SNU13, 13 kDa ribonucleoprotein-associated protein, Candida albicans

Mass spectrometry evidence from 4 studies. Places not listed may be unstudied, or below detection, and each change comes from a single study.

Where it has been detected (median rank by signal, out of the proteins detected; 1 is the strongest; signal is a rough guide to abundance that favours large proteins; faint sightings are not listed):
cultured cells — rank 420 of 3600 (3 studies, 100 to 1300)
bone marrow-derived macrophages (Mus musculus with Candida albicans) — rank 2900 of 9300 (1 study)

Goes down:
15 min copper stress vs before copper, wild type, in Candida albicans cells: 1.8x (n=3)